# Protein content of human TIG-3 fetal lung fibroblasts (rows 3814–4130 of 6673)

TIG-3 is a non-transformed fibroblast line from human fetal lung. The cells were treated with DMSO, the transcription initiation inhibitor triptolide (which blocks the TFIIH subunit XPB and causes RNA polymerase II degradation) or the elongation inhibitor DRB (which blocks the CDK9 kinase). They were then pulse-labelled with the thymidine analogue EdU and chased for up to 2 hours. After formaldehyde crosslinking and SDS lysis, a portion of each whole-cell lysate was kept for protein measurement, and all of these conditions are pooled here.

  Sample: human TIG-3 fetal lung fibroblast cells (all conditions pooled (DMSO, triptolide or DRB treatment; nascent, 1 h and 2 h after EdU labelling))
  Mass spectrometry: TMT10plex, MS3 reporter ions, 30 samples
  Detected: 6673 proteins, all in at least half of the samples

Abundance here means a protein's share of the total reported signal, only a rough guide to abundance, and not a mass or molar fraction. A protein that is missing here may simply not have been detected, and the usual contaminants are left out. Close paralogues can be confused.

Rank	Gene	Accession	Description	Share (ppm)
3814	CKAP2L	Q8IYA6	Cytoskeleton-associated protein 2-like	18
3815	STARD13	Q9Y3M8	StAR-related lipid transfer protein 13	18
3816	ELAC2	Q9BQ52	Zinc phosphodiesterase ELAC protein 2	18
3817	ZCCHC17	Q9NP64	Zinc finger CCHC domain-containing protein 17	18
3818	A8KA33	A8KA33	cDNA FLJ76690, highly similar to Homo sapiens neuronal protein isoform a mRNA	18
3819	RTTN	Q86VV8	Rotatin	18
3820	LIN7C	Q9NUP9	Protein lin-7 homolog C	18
3821	VAT1	Q99536	Synaptic vesicle membrane protein VAT-1 homolog	18
3822	SHARPIN	Q9H0F6	Sharpin	18
3823	WDR77	Q9BQA1	Methylosome protein WDR77	18
3824	CCDC25	Q86WR0	Coiled-coil domain-containing protein 25	18
3825	RMI1	Q9H9A7	RecQ-mediated genome instability protein 1	18
3826	ARMC1	Q9NVT9	Armadillo repeat-containing protein 1	18
3827	NDUFAF2	Q8N183	NADH dehydrogenase [ubiquinone] 1 alpha subcomplex assembly factor 2	18
3828	SLBP	Q14493	Histone RNA hairpin-binding protein	18
3829	TTC7B	Q86TV6	Tetratricopeptide repeat protein 7B	18
3830	MED28	Q9H204	Mediator of RNA polymerase II transcription subunit 28	18
3831	PPP1R12B	O60237	Protein phosphatase 1 regulatory subunit 12B	18
3832	UTP23	Q9BRU9	rRNA-processing protein UTP23 homolog	18
3833	RPP38	P78345	Ribonuclease P protein subunit p38	18
3834	NDUFS7	O75251	NADH dehydrogenase [ubiquinone] iron-sulfur protein 7, mitochondrial	18
3835	KAT2A	Q92830	Histone acetyltransferase KAT2A	18
3836	EVI5	O60447	Ecotropic viral integration site 5 protein homolog	18
3837	TCP11L1	Q9NUJ3	T-complex protein 11-like protein 1	18
3838	TECPR2	O15040	Tectonin beta-propeller repeat-containing protein 2	18
3839	MIS18BP1	Q6P0N0	Mis18-binding protein 1	18
3840	SCAI	Q8N9R8	Protein SCAI	18
3841	LAMP1	P11279	Lysosome-associated membrane glycoprotein 1	18
3842	TTC5	Q8N0Z6	Tetratricopeptide repeat protein 5	18
3843	CCPG1	Q9ULG6	Cell cycle progression protein 1	18
3844	DHRS7B	Q6IAN0	Dehydrogenase/reductase SDR family member 7B	18
3845	RUFY3	Q7L099	Protein RUFY3	18
3846	RPL36A	P83881	Large ribosomal subunit protein eL42	18
3847	TLK1	Q9UKI8	Serine/threonine-protein kinase tousled-like 1	18
3848	ZNF532	Q9HCE3	Zinc finger protein 532	18
3849	RSBN1	Q5VWQ0	Lysine-specific demethylase 9	18
3850	NRP2	O60462	Neuropilin-2	18
3851	FAM32A	Q9Y421	Protein FAM32A	18
3852	ASMTL	O95671	Probable bifunctional dTTP/UTP pyrophosphatase/methyltransferase protein	18
3853	TRAPPC2L	Q9UL33	Trafficking protein particle complex subunit 2-like protein	18
3854	S100A13	Q99584	Protein S100-A13	18
3855	STX8	Q9UNK0	Syntaxin-8	18
3856	POGK	Q9P215	Pogo transposable element with KRAB domain	18
3857	OTUD6B	Q8N6M0	Deubiquitinase OTUD6B	18
3858	AUP1	Q9Y679	Lipid droplet-regulating VLDL assembly factor AUP1	18
3859	GLT8D2	Q9H1C3	Glycosyltransferase 8 domain-containing protein 2	18
3860	KCTD9	Q7L273	BTB/POZ domain-containing protein KCTD9	18
3861	PIMREG	Q9BSJ6	Protein PIMREG	18
3862	TBC1D10B	Q4KMP7	TBC1 domain family member 10B	18
3863	GTPBP10	A4D1E9	GTP-binding protein 10	18
3864	NCS1	P62166	Neuronal calcium sensor 1	17
3865	MAPKAP1	Q9BPZ7	Target of rapamycin complex 2 subunit MAPKAP1	17
3866	PLEKHO2	Q8TD55	Pleckstrin homology domain-containing family O member 2	17
3867	ACTR6	Q9GZN1	Actin-related protein 6	17
3868	WDFY3	Q8IZQ1	WD repeat and FYVE domain-containing protein 3	17
3869	ADAM9	Q13443	Disintegrin and metalloproteinase domain-containing protein 9	17
3870	EXOC6	Q8TAG9	Exocyst complex component 6	17
3871	TTC13	Q8NBP0	Tetratricopeptide repeat protein 13	17
3872	RFX1	P22670	MHC class II regulatory factor RFX1	17
3873	CRYZ	Q08257	Quinone oxidoreductase	17
3874	NTPCR	Q9BSD7	Cancer-related nucleoside-triphosphatase	17
3875	PFKFB3	Q16875	6-phosphofructo-2-kinase/fructose-2,6-bisphosphatase 3	17
3876	ZEB2	O60315	Zinc finger E-box-binding homeobox 2	17
3877	DNAJC5	Q9H3Z4	DnaJ homolog subfamily C member 5	17
3878	UNK	Q9C0B0	RING finger protein unkempt homolog	17
3879	PDXK	O00764	Pyridoxal kinase	17
3880	LRCH2	Q5VUJ6	Leucine-rich repeat and calponin homology domain-containing protein 2	17
3881	MRPL46	Q9H2W6	Large ribosomal subunit protein mL46	17
3882	NDST1	P52848	Bifunctional heparan sulfate N-deacetylase/N-sulfotransferase 1	17
3883	TRIM2	Q9C040	Tripartite motif-containing protein 2	17
3884	STXBP5	Q5T5C0	Syntaxin-binding protein 5	17
3885	PTPN9	P43378	Tyrosine-protein phosphatase non-receptor type 9	17
3886	CAPN5	O15484	Calpain-5	17
3887	TUBGCP4	Q9UGJ1	Gamma-tubulin complex component 4	17
3888	GNAI3	P08754	Guanine nucleotide-binding protein G(i) subunit alpha-3	17
3889	SGO2	Q562F6	Shugoshin 2	17
3890	SOD2	P04179	Superoxide dismutase [Mn], mitochondrial	17
3891	CHP1	Q99653	Calcineurin B homologous protein 1	17
3892	NEDD8	Q15843	Ubiquitin-like protein NEDD8	17
3893	HIRA	P54198	Protein HIRA	17
3894	ME1	P48163	NADP-dependent malic enzyme	17
3895	CASP8	Q14790	Caspase-8	17
3896	SUCLG2	Q96I99	Succinate--CoA ligase [GDP-forming] subunit beta, mitochondrial	17
3897	ALS2	Q96Q42	Alsin	17
3898	SAP30BP	Q9UHR5	SAP30-binding protein	17
3899	CDK5	Q00535	Cyclin-dependent kinase 5	17
3900	HEBP1	Q9NRV9	Heme-binding protein 1	17
3901	SLC30A5	Q8TAD4	Proton-coupled zinc antiporter SLC30A5	17
3902	ELP3	Q9H9T3	Elongator complex protein 3	17
3903	PJA2	O43164	E3 ubiquitin-protein ligase Praja-2	17
3904	PTPRS	Q13332	Receptor-type tyrosine-protein phosphatase S	17
3905	TOR1A	O14656	Torsin-1A	17
3906	DUSP11	O75319	RNA/RNP complex-1-interacting phosphatase	17
3907	ATP11B	Q9Y2G3	Phospholipid-transporting ATPase IF	17
3908	CCN1	O00622	CCN family member 1	17
3909	PRKACB	P22694	cAMP-dependent protein kinase catalytic subunit beta	17
3910	TTN	Q8WZ42	Titin	17
3911	RPS19BP1	Q86WX3	Active regulator of SIRT1	17
3912	AHDC1	Q5TGY3	Transcription factor Gibbin	17
3913	ARMT1	Q9H993	Damage-control phosphatase ARMT1	17
3914	RABEP2	Q9H5N1	Rab GTPase-binding effector protein 2	17
3915	BRD7	Q9NPI1	Bromodomain-containing protein 7	17
3916	RRM2B	Q7LG56	Ribonucleoside-diphosphate reductase subunit M2 B	17
3917	FIS1	Q9Y3D6	Mitochondrial fission 1 protein	17
3918	NLRP10	Q86W26	NACHT, LRR and PYD domains-containing protein 10	17
3919	SASH1	O94885	SAM and SH3 domain-containing protein 1	17
3920	PTPRK	Q15262	Receptor-type tyrosine-protein phosphatase kappa	17
3921	ZNF579	Q8NAF0	Zinc finger protein 579	17
3922	PON2	Q15165	Serum paraoxonase/arylesterase 2	17
3923	HYCC1	Q9BYI3	Hyccin	17
3924	GEMIN8	Q9NWZ8	Gem-associated protein 8	17
3925	TLE5	Q08117	TLE family member 5	17
3926	AP4E1	Q9UPM8	AP-4 complex subunit epsilon-1	17
3927	PHF23	Q9BUL5	PHD finger protein 23	17
3928	SKA1	Q96BD8	SKA complex subunit 1	17
3929	LRRC8D	Q7L1W4	Volume-regulated anion channel subunit LRRC8D	17
3930	GSK3A	P49840	Glycogen synthase kinase-3 alpha	17
3931	HACD2	Q6Y1H2	Very-long-chain (3R)-3-hydroxyacyl-CoA dehydratase 2	17
3932	SH3BP1/BARGIN	Q9Y3L3	SH3 domain-binding protein 1	17
3933	BRAP	Q7Z569	BRCA1-associated protein	17
3934	CASP3	P42574	Caspase-3	17
3935	PXK	Q7Z7A4	PX domain-containing protein kinase-like protein	17
3936	MMS22L	Q6ZRQ5	Protein MMS22-like	17
3937	UBE2E1	P51965	Ubiquitin-conjugating enzyme E2 E1	17
3938	MRPL48	Q96GC5	Large ribosomal subunit protein mL48	17
3939	ARF5	P84085	ADP-ribosylation factor 5	17
3940	CLSPN	Q9HAW4	Claspin	17
3941	ARFIP2	P53365	Arfaptin-2	17
3942	TNFRSF10D	Q9UBN6	Tumor necrosis factor receptor superfamily member 10D	17
3943	RIOK1	Q9BRS2	Serine/threonine-protein kinase RIO1	17
3944	IFT56	A0AVF1	Intraflagellar transport protein 56	17
3945	PIK3CA	P42336	Phosphatidylinositol 4,5-bisphosphate 3-kinase catalytic subunit alpha isoform	17
3946	EXD2	Q9NVH0	Exonuclease 3'-5' domain-containing protein 2	17
3947	CYB5B	O43169	Cytochrome b5 type B	17
3948	EBP	Q15125	3-beta-hydroxysteroid-Delta(8),Delta(7)-isomerase	17
3949	PRRX1	P54821	Paired mesoderm homeobox protein 1	17
3950	INPP5F	Q9Y2H2	Phosphatidylinositide phosphatase SAC2	17
3951	USP28	Q96RU2	Ubiquitin carboxyl-terminal hydrolase 28	17
3952	CDR2L	Q86X02	Cerebellar degeneration-related protein 2-like	16
3953	EMC10	Q5UCC4	ER membrane protein complex subunit 10	16
3954	SUMF2	Q8NBJ7	Inactive C-alpha-formylglycine-generating enzyme 2	16
3955	MASTL	Q96GX5	Serine/threonine-protein kinase greatwall	16
3956	PIH1D1	Q9NWS0	PIH1 domain-containing protein 1	16
3957	DPH5	Q9H2P9	Diphthine methyl ester synthase	16
3958	ARL6IP5	O75915	PRA1 family protein 3	16
3959	CNOT9	Q92600	CCR4-NOT transcription complex subunit 9	16
3960	NEDD4L	Q96PU5	E3 ubiquitin-protein ligase NEDD4-like	16
3961	TBC1D5	Q92609	TBC1 domain family member 5	16
3962	CENPH	Q9H3R5	Centromere protein H	16
3963	TFDP1	Q14186	Transcription factor Dp-1	16
3964	NUDCD3	Q8IVD9	NudC domain-containing protein 3	16
3965	RPP40	O75818	Ribonuclease P protein subunit p40	16
3966	CERS5	Q8N5B7	Ceramide synthase 5	16
3967	KIAA2013	Q8IYS2	Uncharacterized protein KIAA2013	16
3968	CCND1	P24385	G1/S-specific cyclin-D1	16
3969	FTO	Q9C0B1	Alpha-ketoglutarate-dependent dioxygenase FTO	16
3970	YJU2	Q9BW85	Splicing factor YJU2	16
3971	DYRK1A	Q13627	Dual specificity tyrosine-phosphorylation-regulated kinase 1A	16
3972	METTL1	Q9UBP6	tRNA (guanine-N(7)-)-methyltransferase	16
3973	LRCH4	O75427	Leucine-rich repeat and calponin homology domain-containing protein 4	16
3974	NPAT	Q14207	Protein NPAT	16
3975	NECTIN3	Q9NQS3	Nectin-3	16
3976	ZNF592	Q92610	Zinc finger protein 592	16
3977	SHC1	P29353	SHC-transforming protein 1	16
3978	INPP4A	Q96PE3	Inositol polyphosphate-4-phosphatase type I A	16
3979	LCMT1	Q9UIC8	Leucine carboxyl methyltransferase 1	16
3980	PMPCB	O75439	Mitochondrial-processing peptidase subunit beta	16
3981	RMDN2	Q96LZ7	Regulator of microtubule dynamics protein 2	16
3982	ALG11	Q2TAA5	GDP-Man:Man(3)GlcNAc(2)-PP-Dol alpha-1,2-mannosyltransferase	16
3983	TBCK	Q8TEA7	TBC domain-containing protein kinase-like protein	16
3984	XPNPEP1	Q9NQW7	Xaa-Pro aminopeptidase 1	16
3985	ANP32B	Q92688	Acidic leucine-rich nuclear phosphoprotein 32 family member B	16
3986	OGFR	Q9NZT2	Opioid growth factor receptor	16
3987	CCDC186	Q7Z3E2	Coiled-coil domain-containing protein 186	16
3988	GOSR1	O95249	Golgi SNAP receptor complex member 1	16
3989	TTF1	Q15361	Transcription termination factor 1	16
3990	EIPR1	Q53HC9	EARP and GARP complex-interacting protein 1	16
3991	AFG2B	Q9BVQ7	ATPase family gene 2 protein homolog B	16
3992	BRD1	Q86X06	BRD1 protein	16
3993	ATP6V1F	Q16864	V-type proton ATPase subunit F	16
3994	MMP1	P03956	Interstitial collagenase	16
3995	DIPK2A	Q8NDZ4	Divergent protein kinase domain 2A	16
3996	SPTBN2	O15020	Spectrin beta chain, non-erythrocytic 2	16
3997	CDK9	P50750	Cyclin-dependent kinase 9	16
3998	RAB1B/RAB1C	Q9H0U4	Ras-related protein Rab-1B	16
3999	CTSB	P07858	Cathepsin B	16
4000	NHERF1	O14745	Na(+)/H(+) exchange regulatory cofactor NHE-RF1	16
4001	DNPEP	Q9ULA0	Aspartyl aminopeptidase	16
4002	TONSL	Q96HA7	Tonsoku-like protein	16
4003	GGA1	Q9UJY5	ADP-ribosylation factor-binding protein GGA1	16
4004	CAAP1	Q9H8G2	Caspase activity and apoptosis inhibitor 1	16
4005	REEP3	Q6NUK4	Receptor expression-enhancing protein 3	16
4006	BET1	O15155	BET1 homolog	16
4007	WBP4	O75554	WW domain-binding protein 4	16
4008	HEXIM1	O94992	Protein HEXIM1	16
4009	WDR89	Q96FK6	WD repeat-containing protein 89	16
4010	FOXK1	P85037	Forkhead box protein K1	16
4011	VAMP7	P51809	Vesicle-associated membrane protein 7	16
4012	TMEM165	Q9HC07	Putative divalent cation/proton antiporter TMEM165	16
4013	RAB3D	O95716	Ras-related protein Rab-3D	16
4014	PPP1R13L	Q8WUF5	RelA-associated inhibitor	16
4015	HABP4	Q5JVS0	Intracellular hyaluronan-binding protein 4	16
4016	MACO1	Q8N5G2	Macoilin	16
4017	NDRG3	Q9UGV2	Protein NDRG3	16
4018	NPTX1	Q15818	Neuronal pentraxin-1	16
4019	COL8A1	P27658	Collagen alpha-1(VIII) chain	16
4020	AKTIP	Q9H8T0	AKT-interacting protein	16
4021	ICMT	O60725	Protein-S-isoprenylcysteine O-methyltransferase	16
4022	URGCP	Q8TCY9	Up-regulator of cell proliferation	16
4023	STX12	Q86Y82	Syntaxin-12	16
4024	CYC1	P08574	Cytochrome c1, heme protein, mitochondrial	16
4025	MICALL2	Q8IY33	MICAL-like protein 2	16
4026	OXCT1	P55809	Succinyl-CoA:3-ketoacid coenzyme A transferase 1, mitochondrial	16
4027	SERF2	P84101	Small EDRK-rich factor 2	16
4028	MEF2D/DAZAP1 fusion	Q5IRN4	Myocyte enhancer factor 2D/deleted in azoospermia associated protein 1 fusion protein	16
4029	RAC2/RAC3	P15153	Ras-related C3 botulinum toxin substrate 2	16
4030	SEMA3A	Q14563	Semaphorin-3A	16
4031	IFT140	Q96RY7	Intraflagellar transport protein 140 homolog	16
4032	BACH1	O14867	Transcription regulator protein BACH1	16
4033	SERPINB6	P35237	Serpin B6	16
4034	TSFM	P43897	Elongation factor Ts, mitochondrial	16
4035	ZNF574	Q6ZN55	Zinc finger protein 574	16
4036	SPOUT1	Q5T280	28S rRNA (uridine-N(3))-methyltransferase	16
4037	GOSR2	O14653	Golgi SNAP receptor complex member 2	16
4038	NDUFS6	O75380	NADH dehydrogenase [ubiquinone] iron-sulfur protein 6, mitochondrial	16
4039	DIABLO	Q9NR28	Diablo IAP-binding mitochondrial protein	16
4040	CHM	P24386	Rab proteins geranylgeranyltransferase component A 1	16
4041	MGAT2	Q10469	Alpha-1,6-mannosyl-glycoprotein 2-beta-N-acetylglucosaminyltransferase	16
4042	MGRN1	O60291	E3 ubiquitin-protein ligase MGRN1	16
4043	BTBD2	Q9BX70	BTB/POZ domain-containing protein 2	16
4044	NRBF2	Q96F24	Nuclear receptor-binding factor 2	16
4045	POLR3D	P05423	DNA-directed RNA polymerase III subunit RPC4	16
4046	PFDN1	O60925	Prefoldin subunit 1	16
4047	POLR1C	O15160	DNA-directed RNA polymerases I and III subunit RPAC1	16
4048	ZFYVE26	Q68DK2	Zinc finger FYVE domain-containing protein 26	16
4049	FAR1	Q8WVX9	Fatty acyl-CoA reductase 1	16
4050	TAF1/TAF1L	P21675	Transcription initiation factor TFIID subunit 1	15
4051	LDLR	P01130	Low-density lipoprotein receptor	15
4052	CHMP1B	Q7LBR1	Charged multivesicular body protein 1b	15
4053	CD59	P13987	CD59 glycoprotein	15
4054	TRIM4	Q9C037	E3 ubiquitin-protein ligase TRIM4	15
4055	BECN1	Q14457	Beclin-1	15
4056	KLHDC4	Q8TBB5	Kelch domain-containing protein 4	15
4057	FBXO22	Q8NEZ5	F-box only protein 22	15
4058	PPM1B	O75688	Protein phosphatase 1B	15
4059	ACY1	Q03154	Aminoacylase-1	15
4060	MOB3A	Q96BX8	MOB kinase activator 3A	15
4061	PKP4	Q99569	Plakophilin-4	15
4062	CWC25	Q9NXE8	Pre-mRNA-splicing factor CWC25 homolog	15
4063	RERE	Q9P2R6	Arginine-glutamic acid dipeptide repeats protein	15
4064	AKR1C1/AKR1C2/AKR1C3	Q04828	Aldo-keto reductase family 1 member C1	15
4065	SGF29	Q96ES7	SAGA-associated factor 29	15
4066	TMEM237	Q96Q45	Transmembrane protein 237	15
4067	KDM4B	O94953	Lysine-specific demethylase 4B	15
4068	NUMB	P49757	Protein numb homolog	15
4069	RP2	O75695	Protein XRP2	15
4070	CTHRC1	Q96CG8	Collagen triple helix repeat-containing protein 1	15
4071	FOXP3	Q9BZS1	Forkhead box protein P3	15
4072	SNX33	Q8WV41	Sorting nexin-33	15
4073	SH3D19	Q5HYK7	SH3 domain-containing protein 19	15
4074	HSF1	Q00613	Heat shock factor protein 1	15
4075	CBS	P35520	Cystathionine beta-synthase	15
4076	INTS15	Q96N11	Integrator complex subunit 15	15
4077	CCNA2	P20248	Cyclin-A2	15
4078	LANCL1	O43813	Glutathione S-transferase LANCL1	15
4079	ZNF22	P17026	Zinc finger protein 22	15
4080	FOXJ2	Q9P0K8	Forkhead box protein J2	15
4081	PRPSAP2	O60256	Phosphoribosyl pyrophosphate synthase-associated protein 2	15
4082	RNF220	Q5VTB9	E3 ubiquitin-protein ligase RNF220	15
4083	PHC3	Q8NDX5	Polyhomeotic-like protein 3	15
4084	THOP1	P52888	Thimet oligopeptidase	15
4085	CAMK1	Q14012	Calcium/calmodulin-dependent protein kinase type 1	15
4086	AMOTL1	Q8IY63	Angiomotin-like protein 1	15
4087	GOLPH3	Q9H4A6	Golgi phosphoprotein 3	15
4088	C8orf33	Q9H7E9	UPF0488 protein C8orf33	15
4089	TAX1BP3	O14907	Tax1-binding protein 3	15
4090	NUDCD2	Q8WVJ2	NudC domain-containing protein 2	15
4091	CCDC92	Q53HC0	Coiled-coil domain-containing protein 92	15
4092	RHOT1	Q8IXI2	Mitochondrial Rho GTPase 1	15
4093	TERF2	Q15554	Telomeric repeat-binding factor 2	15
4094	FKBP2	P26885	Peptidyl-prolyl cis-trans isomerase FKBP2	15
4095	TANGO6	Q9C0B7	Transport and Golgi organization protein 6 homolog	15
4096	ERAL1	O75616	GTPase Era, mitochondrial	15
4097	NDUFB10	O96000	NADH dehydrogenase [ubiquinone] 1 beta subcomplex subunit 10	15
4098	BRI3BP	Q8WY22	BRI3-binding protein	15
4099	PCDH7	O60245	Protocadherin-7	15
4100	ACBD6	Q9BR61	Acyl-CoA-binding domain-containing protein 6	15
4101	MGAT5	Q09328	Alpha-1,6-mannosylglycoprotein 6-beta-N-acetylglucosaminyltransferase A	15
4102	ADISSP	Q9GZN8	Adipose-secreted signaling protein	15
4103	CHMP3	Q9Y3E7	Charged multivesicular body protein 3	15
4104	HARS2	P49590	Histidine--tRNA ligase, mitochondrial	15
4105	ARAF	P10398	Serine/threonine-protein kinase A-Raf	15
4106	MRPL4	Q9BYD3	Large ribosomal subunit protein uL4m	15
4107	PPP1CB	P62140	Serine/threonine-protein phosphatase PP1-beta catalytic subunit	15
4108	DHRS4	Q9BTZ2	Dehydrogenase/reductase SDR family member 4	15
4109	MED8	Q96G25	Mediator of RNA polymerase II transcription subunit 8	15
4110	ZNHIT6	Q9NWK9	Box C/D snoRNA protein 1	15
4111	RNASEH2A	O75792	Ribonuclease H2 subunit A	15
4112	MRPL38	Q96DV4	Large ribosomal subunit protein mL38	15
4113	LENG1	Q96BZ8	Leukocyte receptor cluster member 1	15
4114	ATP13A3	Q9H7F0	Polyamine-transporting ATPase 13A3	15
4115	MRPS2	Q9Y399	Small ribosomal subunit protein uS2m	15
4116	NCAPH2	Q6IBW4	Condensin-2 complex subunit H2	15
4117	SPTY2D1	Q68D10	Protein SPT2 homolog	15
4118	MGA	Q8IWI9	MAX gene-associated protein	15
4119	TBX3	O15119	T-box transcription factor TBX3	15
4120	PI4K2A	Q9BTU6	Phosphatidylinositol 4-kinase type 2-alpha	15
4121	WDR62	O43379	WD repeat-containing protein 62	15
4122	PDCD10	Q9BUL8	Programmed cell death protein 10	15
4123	KCTD3	Q9Y597	BTB/POZ domain-containing protein KCTD3	15
4124	MGMT	P16455	Methylated-DNA--protein-cysteine methyltransferase	15
4125	FGF2	P09038	Fibroblast growth factor 2	15
4126	CNRIP1	Q96F85	CB1 cannabinoid receptor-interacting protein 1	15
4127	B3GAT3	O94766	Galactosylgalactosylxylosylprotein 3-beta-glucuronosyltransferase 3	15
4128	RND3	P61587	Rho-related GTP-binding protein RhoE	15
4129	MICAL3	Q7RTP6	[F-actin]-monooxygenase MICAL3	15
4130	C12orf57	Q99622	Protein C10	15